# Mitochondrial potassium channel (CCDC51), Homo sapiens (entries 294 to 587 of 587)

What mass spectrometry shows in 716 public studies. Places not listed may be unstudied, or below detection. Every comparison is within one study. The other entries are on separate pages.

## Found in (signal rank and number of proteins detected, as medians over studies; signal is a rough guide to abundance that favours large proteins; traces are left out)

WM239A cells; no. 3500 of 7200 (1 study)
cortical organoids; no. 3200 of 6100 (1 study)
MUTZ-3 cells; no. 2700 of 4200 (1 study)
iPSC-derived neural cells; no. 3800 of 8300 (1 study)
dermal microvascular endothelial cells; no. 3400 of 6700 (2 studies, 3200 to 3500)
Ewing sarcoma xenograft tumors (Homo sapiens with Mus musculus); no. 3100 of 5600 (1 study)
A1847 cells; no. 2700 of 4400 (1 study)
NCI-H1568 cells; no. 3500 of 7200 (1 study)
OCI-AML5 cells; no. 3200 of 5900 (1 study)
myocardium; no. 3200 of 6000 (1 study)
MCF7 and T47D cells; no. 3600 of 7400 (1 study)
occipital artery; no. 2700 of 4200 (1 study)
SNU-C5 cells; no. 3700 of 8000 (1 study)
entorhinal cortex; no. 2900 of 4800 (1 study)
liver; no. 2900 of 4900 (14 studies, middle half 2500 to 3300)
pancreatic duct-like organoids; no. 2600 of 3900 (1 study)
NCI-H292 cells; no. 3300 of 6000 (1 study)
temporal cortex; no. 2900 of 4800 (2 studies, 2900 to 3000)
JJN-3 cells; no. 3900 of 8400 (1 study)
SK-N-SH cells (Homo sapiens with Severe acute respiratory syndrome coronavirus 2); no. 2900 of 4600 (1 study)
ChiPS4 cells; no. 2600 of 3900 (1 study)
LS174T cells; no. 3300 of 6000 (1 study)
Hep3B2.1-7 cells; no. 3500 of 6600 (1 study)
CA1 region of hippocampus; no. 3100 of 5300 (1 study)
colon goblet cells; no. 3500 of 6800 (1 study)
iPSC-derived cortical neurons; no. 2900 of 4600 (1 study)
cerebral organoids; no. 3800 of 7700 (2 studies, 3700 to 3800)
OPM-2 cells; no. 3900 of 8100 (1 study)
HT-29 cells; no. 3700 of 7500 (5 studies, 2200 to 4600)
SK-N-BE(2) cells; no. 3500 of 6600 (2 studies, 3200 to 3700)
Calu-3 cells (Homo sapiens with Severe acute respiratory syndrome coronavirus 2); no. 3700 of 7400 (3 studies, 3200 to 4100)
SK-N-BE(2) cells (Homo sapiens with Human alphaherpesvirus 3); no. 3200 of 5600 (1 study)
iPSC-derived cardiomyocytes; no. 3400 of 6400 (4 studies, 2400 to 3900)
KG-1a cells; no. 3300 of 6000 (1 study)
A549 cells (Homo sapiens with Simian adenovirus Y25 with Severe acute respiratory syndrome coronavirus 2); no. 3500 of 6400 (1 study)
perirhinal cortex; no. 3000 of 4900 (1 study)
MM.1S cells; no. 3300 of 5600 (6 studies, 2200 to 4000)
keratinocytes; no. 2900 of 4600 (2 studies, 2700 to 3200)
A549 cells (Homo sapiens with Human adenovirus C serotype 5); no. 3300 of 5600 (1 study)
NCI-H2030 cells; no. 3300 of 5600 (2 studies, 3200 to 3400)
SUM159PT cells; no. 3500 of 6400 (2 studies, 3000 to 4000)
osteoblasts; no. 3700 of 7100 (1 study)
kidney tubules; no. 3100 of 5000 (1 study)
Ishikawa cells; no. 3600 of 6800 (1 study)
SCC13 cells; no. 2900 of 4400 (1 study)
H460 cells; no. 3600 of 6500 (1 study)
skin tumor; no. 3600 of 6500 (1 study)
SaOS-2 cells; no. 3700 of 7000 (1 study)
OCI-AML2 cells; no. 3500 of 6100 (1 study)
hippocampus; no. 3200 of 5000 (2 studies, 3100 to 3200)
hepatic stellate cells; no. 3600 of 6400 (1 study)
DAOY cells; no. 3700 of 7000 (1 study)
embryoid bodies; no. 3800 of 7200 (1 study)
MD55A3 cells; no. 3900 of 7700 (1 study)
HMy2.C1R cells; no. 3900 of 7700 (1 study)
Capan-2 cells; no. 3100 of 4900 (1 study)
bone marrow mesenchymal stem cells; no. 3800 of 7100 (1 study)
medulloblastoma tumor; no. 4100 of 8300 (1 study)
EOL-1 cells; no. 3400 of 5900 (1 study)
A673 cells; no. 3600 of 6300 (1 study)
mesangial cells; no. 3700 of 6800 (1 study)
glioblastoma cells; no. 4200 of 8700 (2 studies, 2300 to 6100)
substantia nigra; no. 3200 of 5000 (2 studies, 3100 to 3400)
THP-1 macrophages; no. 3600 of 6300 (2 studies, 3500 to 3700)
brain; no. 3200 of 5100 (3 studies, 1800 to 3400)
MOLT-4 cells; no. 3500 of 6100 (1 study)
skin organoid epidermis; no. 3800 of 7100 (1 study)
HFFF-TERT fibroblasts (Homo sapiens with human cytomegalovirus); no. 3900 of 7300 (1 study)
LP-1 cells; no. 4100 of 8100 (1 study)
naive pluripotent stem cells; no. 3000 of 4300 (1 study)
prostate cancer organoids; no. 3800 of 7100 (1 study)
cultured cancer cells; no. 4200 of 8300 (1 study)
HFF-1 cells (Homo sapiens with Human betaherpesvirus 5); no. 3300 of 5100 (1 study)
KBM-7 cells; no. 4000 of 7500 (1 study)
SW1990 cells; no. 3900 of 7000 (1 study)
KURAMOCHI cells; no. 3300 of 5100 (1 study)
EGI-1 cells; no. 3500 of 5800 (1 study)
HCT-15 cells; no. 3500 of 5900 (2 studies, 3200 to 3900)
Panc-1 cells; no. 3700 of 6200 (4 studies, 3000 to 4500)
NCI-H929 cells; no. 4300 of 8500 (1 study)
cerebral cortex; no. 3500 of 5600 (3 studies, 3400 to 4600)
SNU-423 cells; no. 3800 of 6600 (1 study)
AsPC-1 cells; no. 3800 of 6700 (1 study)
bronchial epithelial cells; no. 3500 of 5500 (1 study)
pancreatic neuroendocrine neoplasm; no. 3900 of 7000 (1 study)
colorectal adenoma; no. 3400 of 5200 (2 studies, 3300 to 3500)
cancer-associated fibroblasts; no. 3900 of 6700 (2 studies, 3700 to 4000)
A549 cells (Homo sapiens with Influenza B virus); no. 3400 of 5300 (1 study)
hTERT RPE-1 cells; no. 4200 of 7800 (2 studies, 4000 to 4300)
bronchial epithelial cells (Homo sapiens with Severe acute respiratory syndrome-related coronavirus); no. 3500 of 5400 (1 study)
synovial membrane; no. 3900 of 7000 (1 study)
UM-UC-3 cells; no. 3400 of 5200 (1 study)
bronchial epithelial cells (Homo sapiens with Severe acute respiratory syndrome coronavirus 2); no. 3500 of 5400 (1 study)
cholangiocytes; no. 4100 of 7500 (1 study)
pancreatic cancer cells; no. 3800 of 6300 (3 studies, 2100 to 3900)
GAMG cells; no. 4000 of 7000 (2 studies, 3600 to 4400)
colon mucosa; no. 3400 of 4900 (1 study)
double-positive cells; no. 3600 of 5800 (1 study)
HFFF-TERT fibroblasts (Homo sapiens with Human betaherpesvirus 5); no. 4200 of 7800 (1 study)
N/TERT keratinocytes; no. 3300 of 4700 (1 study)
HFFF2 cells; no. 3900 of 6700 (1 study)
craniopharyngioma; no. 3500 of 5300 (1 study)
neurons; no. 3700 of 5800 (1 study)
hippocampal graft (Homo sapiens with Mus musculus); no. 4300 of 7600 (1 study)
retinal pigment epithelium; no. 4100 of 7100 (1 study)
jejunal mucosa; no. 3900 of 6400 (1 study)
foreskin fibroblasts; no. 4200 of 7200 (1 study)
CaOV3 cells; no. 3500 of 5000 (1 study)
T24 cells; no. 4400 of 7700 (2 studies, 3900 to 4800)
MDA-MB-231-LM2 cells; no. 3700 of 5600 (1 study)
MRC-5 cells (Homo sapiens with Simian adenovirus Y25 with Severe acute respiratory syndrome coronavirus 2); no. 3800 of 5900 (1 study)
vertebra bone marrow; no. 3700 of 5400 (1 study)
IMR-90 cells; no. 4300 of 7500 (1 study)
telencephalic organoids; no. 3800 of 5900 (1 study)
HEK293 Flp-In cells; no. 4600 of 8400 (1 study)
MRC-5 cells; no. 3900 of 5900 (1 study)
monocyte-derived macrophages; no. 3800 of 5900 (3 studies, 3600 to 4100)
PNT1A cells; no. 3700 of 5300 (1 study)
neural progenitor cells; no. 4300 of 7300 (3 studies, 3800 to 4900)
IGROV1 cells; no. 3600 of 5200 (1 study)
transplanted colon organoids; no. 4200 of 6700 (1 study)
glioma stem cells; no. 4700 of 8500 (2 studies, 4600 to 4800)
AML blasts; no. 3900 of 5800 (2 studies, 3400 to 4400)
Panc 10.05 cells; no. 3800 of 5500 (1 study)
medulloblastoma; no. 4500 of 7700 (2 studies, 4000 to 5000)
AGS cells; no. 4100 of 6500 (2 studies, 3600 to 4700)
SK-BR-3 cells; no. 3900 of 5600 (1 study)
melanoma; no. 4500 of 7300 (1 study)
SK-MEL-147 cells; no. 4700 of 8000 (1 study)
iPSC-derived midbrain dopaminergic neurons; no. 4300 of 6800 (2 studies, 4300 to 4400)
liver metastasis; no. 4400 of 7000 (1 study)
iPSC-derived neuronal cells; no. 4600 of 7600 (1 study)
iPSC-derived macrophages; no. 5100 of 9100 (1 study)
lung; no. 5300 of 9800 (2 studies, 4100 to 6600)
peripheral blood mononuclear cells; no. 4200 of 6300 (3 studies, 3500 to 4400)
ovarian clear cell carcinoma cells; no. 4200 of 6100 (1 study)
liver sinusoidal endothelial cells; no. 4500 of 6800 (1 study)
A431 cells; no. 4900 of 8000 (2 studies, 4600 to 5200)
ovarian tumor; no. 4700 of 7300 (3 studies, 3700 to 5600)
iPSC-derived astrocytes (Homo sapiens with JC polyomavirus); no. 4800 of 7600 (1 study)
BLM cells; no. 4800 of 7700 (1 study)
neural stem cells; no. 5100 of 8400 (2 studies, 4000 to 6100)
organotypic epidermis; no. 4600 of 6700 (1 study)
placenta barrier model; no. 4700 of 7000 (1 study)
dermal fibroblasts; no. 4800 of 7100 (2 studies, 3700 to 5900)
A-498 cells; no. 4900 of 7400 (1 study)
fibroblasts (Homo sapiens with Murine respirovirus); no. 4900 of 7300 (1 study)
fibroblasts; no. 4900 of 7300 (3 studies, 3600 to 5000)
breast; no. 4900 of 7300 (1 study)
LM2 cells; no. 4900 of 7100 (1 study)
endothelial colony forming cells; no. 5300 of 8300 (1 study)
pancreatic tumor; no. 5100 of 7600 (1 study)
hESC-derived organoids; no. 5000 of 7200 (1 study)
ARPE-19 cells; no. 5400 of 8300 (1 study)
kidney endothelial cells; no. 5700 of 8500 (1 study)
cardiac endothelial cells; no. 5700 of 8400 (1 study)
aortic endothelial cells; no. 5800 of 8600 (1 study)
lung endothelial cells; no. 5800 of 8500 (1 study)
blood outgrowth endothelial cells; no. 5700 of 8300 (1 study)
COR-L24 cells; no. 5900 of 8500 (1 study)
brain endothelial cells; no. 5900 of 8500 (1 study)

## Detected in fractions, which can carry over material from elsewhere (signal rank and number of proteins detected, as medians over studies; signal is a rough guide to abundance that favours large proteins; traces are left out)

HCT116 cells, mitochondria; no. 180 of 2700 (1 study)
K562 cells, mitochondria; no. 320 of 3100 (1 study)
P493-6 cells, membranes; no. 300 of 2700 (1 study)
hippocampus, RIPA buffer extract; no. 430 of 4200 (1 study)
HAP1 cells, mitochondria; no. 360 of 2700 (1 study)
HEK293T cells, mitochondria; no. 440 of 2800 (3 studies, 380 to 480)
BV-173 cells, cell surface; no. 440 of 2500 (1 study)
U2OS cells, mitochondria-enriched membranes; no. 560 of 3900 (1 study)
SH-SY5Y cells, mitochondria; no. 520 of 3000 (1 study)
MOLM-13 cells, mitochondria; no. 440 of 2100 (1 study)
lung adenocarcinoma cell lines, membranes; no. 490 of 2200 (1 study)
hippocampus, lysis buffer extract; no. 700 of 4300 (1 study)
induced pluripotent stem cells, mitochondria-enriched membranes; no. 620 of 3300 (1 study)
SHEP21N cells, membranes; no. 670 of 3200 (1 study)
U2OS cells, mitochondrial membranes; no. 740 of 3600 (1 study)
Caco-2 cells, membranes; no. 690 of 2600 (1 study)
HEK293 cells, mitochondria; no. 980 of 5200 (4 studies, 760 to 1300)
SUP-B15 cells, cell surface; no. 700 of 2300 (1 study)
RPMI 8226 cells, cell surface; no. 870 of 3400 (1 study)
AMO-1 cells, cell surface; no. 930 of 3300 (1 study)
SK-N-AS cells, plasma membrane; no. 1200 of 4400 (1 study)
Huh7 cells, cytoplasm; no. 1600 of 5700 (1 study)

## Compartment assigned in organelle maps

mitochondrion; U2OS cells, NCI-H1568 cells, NCI-H1975 cells, NCI-H2009 cells, NCI-H727 cells, Flp-In 293 cells, MRC-5 cells, fibroblasts, liver, HEK293 cells, SGBS adipocytes, THP-1 cells, iNeurons, iPSC-CMs, A549 cells

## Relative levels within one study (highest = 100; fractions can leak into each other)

biliary tract cancer cell lines 100, endometrium cancer cell lines 100, prostate cancer cell lines 74, skin cancer cell lines 73, down to kidney cancer cell lines 45
T47D cells 100, HCC1419 cells 82, SUM149PT cells 68, MCF7 cells 67, down to HCC38 cells 51
HCC2157 cells 100, MDA-MB-453 cells 91, HCC1937 cells 76, HCC1599 cells 74, down to MDA-MB-468 cells 52
HL-60 cells 100, SD-1 cells 76, HEL92.1.7 cells 72, KG-1 cells 72, down to UT-7 cells 16
SK-MEL-3 cells 100, G-361 cells 92, A375 cells 80, SH-4 cells 43, down to RPMI-7951 cells 40
MN-60 cells 100, COG-LL-356h cells 77, PEER cells 77, Kasumi-10 cells 76, down to NALL-1 cells 34
KYSE-270 cells 100, SU.86.86 cells 47, TT cells 36, COR-L24 cells 11
Caco-2 cells membranes 100, PNT2 cells membranes 59, SK-BR-3 cells membranes 27
HEK293T cells 100, Jurkat cells 58, SK-N-AS cells 54, CAL-33 cells 28
HEK293T cells 100, HCT116 cells 89, U2OS cells 70, RPE1 cells 36
HuH-6 cells 100, HuH-1 cells 76, HepG2 cells 72, Huh7 cells 56, down to SNU-387 cells 10
NCI-H1975 cells 100, SK-MEL-2 cells 86, NCI-H2030 cells 57, LPS141 cells 53, down to A431 cells 34
PANC-1 cells 100, HPAC cells 92, MIA PaCa-2 cells 87, AsPC-1 cells 64, down to Panc 10.05 cells 49
Huh-6 cells 100, HuH-1 cells 76, HepG2 cells 72, Huh7 cells 56, down to SNU-387 cells 10
GIN28 cells 100, astrocytes 75, GIN8 cells 72, GIN31 cells 45
fractions of HEK293T cells: SEC61b-positive ER membrane vesicles 100, whole 85, microsomes 41
fractions of MDA-MB-231 cells: motile vesicles 100, blebbisomes 80, large extracellular vesicles 50

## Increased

22Rv1 prostate cancer cells vs benign RWPE-1 cells, both in MEM — human 22Rv1 prostate cancer cells vs human RWPE-1 benign prostate epithelial cells — 3.7x (n=3)
SARS-CoV-2 infection vs mock — primary human brain astrocytes cultured from healthy cortical tissue — 1.4x (n=3)
HIV-1 and SARS-CoV-2 co-infection vs mock — primary human brain astrocytes cultured from healthy cortical tissue — 1.5x (n=3)
EBV infection (4 days) vs uninfected — primary B cells isolated from human peripheral blood and cultured — 1.7x (n=3)
EBV infection (7 days) vs uninfected — primary B cells isolated from human peripheral blood and cultured — 1.9x (n=3)
EBV infection (14 days) vs uninfected — primary B cells isolated from human peripheral blood and cultured — 2.1x (n=3)
EBV infection (28 days) vs uninfected — primary B cells isolated from human peripheral blood and cultured — 2.2x (n=3)
adipogenic differentiation (14 days) vs undifferentiated — human bone marrow-derived mesenchymal stromal cells expanded in culture — quantified only in Adipocytes (n=5)
cortical organoids (BrainPhys medium) vs undifferentiated iPSCs — 10-week cortical organoids differentiated from human induced pluripotent stem cells vs human induced pluripotent stem cells (UCLiOO017-A-1 line) — 2.6x (n=3)
STM METTL3 inhibitor vs DMSO — cultured human cells — 1.4x (n=4)
60 days of differentiation vs undifferentiated stem cells — human neocortex-derived neuroepithelial stem cell cultures — 1.6x (n=3)
90 days of differentiation vs undifferentiated stem cells — human neocortex-derived neuroepithelial stem cell cultures — 2.1x (n=3)
rosiglitazone vs solvent control — adipocytes differentiated in culture from stromal vascular fraction cells of human subcutaneous adipose tissue — 5.3x (n=7)
USP18 knockout vs wild type, both treated with IFN — human HAP1 cells — quantified only in KO + IFN (n=3)
MRPS27 knockout vs wild type — human HEK293 cells — 1.6x (n=4)
MFN2-FLAG re-expression vs MFN2 knockout — human HEK293 cells — 1.5x (n=5)
hypoxia (1% O2, 1 week) vs normoxia (21% O2) — human HEK293 wild-type cells — 2x (n=3)
TIMMDC1 knockout vs wild type — human HEK293T cells — 1.5x (n=3)
HCMV infection (72 h) vs mock, in wild-type cells — human HFF-1 foreskin fibroblasts — 1.7x (n=4)
HCMV infection (48 h) vs mock, in ZAP knockout cells — human HFF-1 foreskin fibroblasts — 1.6x (n=4)
HCMV infection (72 h) vs mock, in ZAP knockout cells — human HFF-1 foreskin fibroblasts — 1.6x (n=4)
narciclasine (24 h) vs DMSO — human HMC3 microglial cells — 1.5x (n=3)
Torin2 (24 h) vs DMSO — human HMC3 microglial cells — 1.9x (n=3)
MERS-CoV infection (24 h) vs mock — human Huh7 hepatoma cells — 1.5x (n=3)
Inflachromene (5 days) vs untreated — proliferative early-passage human IMR90 lung fibroblasts — 1.8x (n=3)
Torin vs untreated, in quintuple ER-phagy receptor knockout — day-12 induced neurons derived from human H9 embryonic stem cells — 1.4x (n=3)
iPSC 201B7 vs parental dermal fibroblasts — human induced pluripotent stem cells 201B7 vs human dermal fibroblasts HDF1388 in culture — 1.8x (n=3)
day 7 of neuronal differentiation vs undifferentiated iPSCs — human KOLF2.1J iPSCs differentiated into neurons in culture — 1.5x (n=5)
day 10 of neuronal differentiation vs undifferentiated iPSCs — human KOLF2.1J iPSCs differentiated into neurons in culture — 1.6x (n=5)
day 14 of neuronal differentiation vs undifferentiated iPSCs — human KOLF2.1J iPSCs differentiated into neurons in culture — 1.6x (n=5)
day 21 of neuronal differentiation vs undifferentiated iPSCs — human KOLF2.1J iPSCs differentiated into neurons in culture — 1.8x (n=5)
day 28 of neuronal differentiation vs undifferentiated iPSCs — human KOLF2.1J iPSCs differentiated into neurons in culture — 2.4x (n=5)
day 4 of differentiation vs day 0 iPSCs — human Ff-I01 iPSCs differentiated into hepatocyte-like cells in 2D culture — 1.5x (n=2)
day 7 of differentiation vs day 0 iPSCs — human Ff-I01 iPSCs differentiated into hepatocyte-like cells in 2D culture — 2x (n=3)
day 13 of differentiation vs day 0 iPSCs — human Ff-I01 iPSCs differentiated into hepatocyte-like cells in 2D culture — 1.3x (n=3)
day 17 of differentiation vs day 0 iPSCs — human Ff-I01 iPSCs differentiated into hepatocyte-like cells in 2D culture — 2.6x (n=2)
day 21 of differentiation vs day 0 iPSCs — human Ff-I01 iPSCs differentiated into hepatocyte-like cells in 2D culture — 2.3x (n=3)
differentiation day 1 (24 h) vs proliferating myoblasts (day -1) — immortalized human KM155C25 skeletal muscle satellite cells — 1.3x (n=3)
differentiation day 2 (48 h) vs proliferating myoblasts (day -1) — immortalized human KM155C25 skeletal muscle satellite cells — 1.4x (n=3)
differentiation day 3 (72 h) vs proliferating myoblasts (day -1) — immortalized human KM155C25 skeletal muscle satellite cells — 1.6x (n=3)
differentiation day 4 (96 h) vs proliferating myoblasts (day -1) — immortalized human KM155C25 skeletal muscle satellite cells — 1.7x (n=3)
hepatocellular carcinoma vs intrahepatic cholangiocarcinoma on normal liver — fresh-frozen tumour tissue from patients with liver or bile duct cancers — 2.9x (n=6)
hepatocellular carcinoma tumor vs adjacent non-tumorous liver — immune cell-depleted cell pellets (tumor, hepatocyte and stromal cells) from liver tissue of patients with hepatocellular carcinoma — 2.5x (n=29)
LNCaP prostate cancer cells vs benign RWPE-1 cells, both in MEM — human LNCaP prostate cancer cells vs human RWPE-1 benign prostate epithelial cells — 5x (n=3)
compound T (48 h) vs DMSO — human LNCaP cells — 1.6x (n=3)
PLXNB2 siRNA knockdown vs control siRNA, both as clusters — human MDA-MB-231 breast cancer cells — 1.6x (n=3)
500 nM brequinar (7 days) vs DMSO — human PaTu-8902 pancreatic cancer cells — 1.6x (n=3)
5 uM brequinar (7 days) vs DMSO — human PaTu-8902 pancreatic cancer cells — 1.7x (n=3)
day 18 vs day 0 of neuronal induction, 2D culture — human ReNcell neural stem cells differentiated into neurons — 2.1x (n=2)
day 3 vs day 0 of neuronal induction, 3D culture — human ReNcell neural stem cells differentiated into neurons — 1.6x (n=2)
day 8 vs day 0 of neuronal induction, 3D culture — human ReNcell neural stem cells differentiated into neurons — 1.9x (n=2)
day 18 vs day 0 of neuronal induction, 3D culture — human ReNcell neural stem cells differentiated into neurons — 2x (n=2)
retinoic acid in 10% FBS for 6 days vs undifferentiated — human SH-SY5Y neuroblastoma cells — 2.3x (n=3)
retinoic acid then retinoic acid plus TPA in 10% FBS for 6 days vs undifferentiated — human SH-SY5Y neuroblastoma cells — 1.8x (n=3)
differentiation for 10 days vs undifferentiated, wild type — human SH-SY5Y neuroblastoma cells — 1.6x (n=3)
chronic vs acute stimulation at day 8 — in vitro stimulated primary human T cells — 2.5x (n=3)
MVA infection (12 h) vs mock-infected (12 h) — PMA-differentiated human THP-1 macrophages — 1.4x (n=2)
temozolomide for 6 days vs untreated — human U251 glioblastoma cells under continuous temozolomide treatment — 1.9x (n=5)
temozolomide for 10 days vs untreated — human U251 glioblastoma cells under continuous temozolomide treatment — 1.6x (n=5)

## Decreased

hESC-macrophage engraftment vs no macrophages, day 3 — engineered cardiac microtissues from human embryonic stem cell-derived cardiomyocytes and fibroblasts — 2x (n=7)
embryoid bodies vs iPSCs — embryoid bodies differentiated from human hi12 iPSCs vs human hi12 induced pluripotent stem cells — 1.5x (n=3)
MFN2 knockout vs wild type — human HEK293 cells — 1.9x (n=5)
doxycycline-induced wild-type AFG3L2 vs uninduced (DMSO) — human HEK cells with inducible His-tagged AFG3L2 — 1.5x (n=5)
HNF4A DNA-binding domain deletion vs wild type, at day 16 — immature hepatocytes (day 16 of differentiation) derived from human embryonic stem cells — 2x (n=4)
day 7 vs day 0 of differentiation — human imBMEP-A immortalized bone marrow erythroid progenitor cells — 1.8x (n=8)
day 6 vs day 0 of neuronal differentiation — H9 human embryonic stem cells differentiating into induced neurons by NGN2 induction — 1.3x (n=2)
basal-out suspension culture vs Matrigel culture, both in differentiation medium for 6 days — human jejunal enteroids derived from adult stem cells — 1.9x (n=4)
apical-out suspension culture vs Matrigel culture, both in differentiation medium for 6 days — human jejunal enteroids derived from adult stem cells — 2.1x (n=4)
lymphocyte-rich hepatocellular carcinoma vs adjacent normal tissue — formalin-fixed paraffin-embedded liver tissue from patients with hepatocellular carcinoma — 1.9x (n=13)
CL1-5 cell line vs CL1-0 cell line — membrane proteins from human lung adenocarcinoma cell lines — 2.1x (n=3)
TGF-β1 (10 days) vs untreated — human MCF10A cells — 1.4x (n=2)
PMA vs untreated — human MO3.13 oligodendroglial cell line — 1.5x (n=3)
palbociclib alone (enlarged) vs palbociclib plus Torin1 for 6 days — human RPE1 cells arrested in G1 with palbociclib — 1.4x (n=3)
differentiated vs undifferentiated, wild type — human SH-SY5Y neuroblastoma cells — 2x (n=3)

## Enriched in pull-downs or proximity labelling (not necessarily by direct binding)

FLAG-AK2 pull-down vs empty vector pull-down, both SDA crosslinked in cells — anti-FLAG pull-downs from human 293 cells transfected with FLAG-AK2 vs anti-FLAG pull-downs from human 293 cells transfected with empty vector — 3x (n=3)
FLAG-SPSB1 pull-down vs empty vector pull-down — anti-FLAG pull-downs from human 293FT cells — quantified only in SPSB1 bait (n=4)
FLAG-TOM20 pull-down vs control pull-down — anti-FLAG pull-downs of mitochondria from human HEK293 Flp-In T-REx cells — 6.5x (n=4)
anti-TOMM20 antibody vs control IgG — antibody-guided proximity-labeling pull-downs from human HEK293T cells — 12x (n=3)
TOMM22-FLAG pull-down vs empty vector pull-down, both after tBu-PhoX crosslinking — anti-FLAG pull-downs from mitochondria of human HEK293T cells — 4.2x (n=5)
AFG3L2-His pull-down vs cells without His-tagged bait — anti-His pull-downs from human HEK293T Flp-In T-REx cells after DSP cross-linking and digitonin lysis — 5.5x (n=4)
AFG3L2 E408Q-His pull-down vs cells without His-tagged bait — anti-His pull-downs from human HEK293T Flp-In T-REx cells after DSP cross-linking and digitonin lysis — 5.2x (n=4)
anti-G9a pull-down vs control IgG pull-down — immunoprecipitates from human induced pluripotent stem cells — quantified only in G9a IP (n=3, technical repeats)
YFP-PML pull-down vs wild-type control pull-down, both untreated — anti-GFP nanobody pull-downs from nuclear extracts of human U2OS cells — quantified only in YFP-PML untreated (n=4)

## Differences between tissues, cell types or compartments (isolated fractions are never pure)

membrane/organelle fraction vs cytosol, resting cells — Homo sapiens CD4+ T cells — 2.8x higher (n=3)
fibroblasts vs iPSCs — Homo sapiens — 1.6x lower (n=3)
microsomes vs cell lysate — human HEK293T cells expressing cleavable epitope-tagged REEP5 — 1.8x lower (n=3)
microsomes vs cell lysate — human HEK293T cells expressing cleavable epitope-tagged SEC61b — 2.1x lower (n=3)
HepG2 cells vs PH5CH hepatocytes — Homo sapiens — 2.7x higher (n=3)
HT-29 cells vs iPSCs — Homo sapiens — 1.4x lower (n=3)
liver sinusoidal endothelial cells vs hepatocytes — Homo sapiens — 5.6x lower (n=3)
MoVes vs small EVs — extracellular vesicles from human MDA-MB-231 breast cancer cells — quantified only in MoVes (n=3)
PC3 vs 22RV1 cells, both vehicle controls in full medium — Homo sapiens — 1.7x lower (n=2)

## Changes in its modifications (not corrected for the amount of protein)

S70 phosphorylation (Q96ER9): DYRK1B-SFB overexpression (doxycycline, 36 h) vs DYRK1B control line — human RPE1 epithelial cells — 6.9x higher (n=2)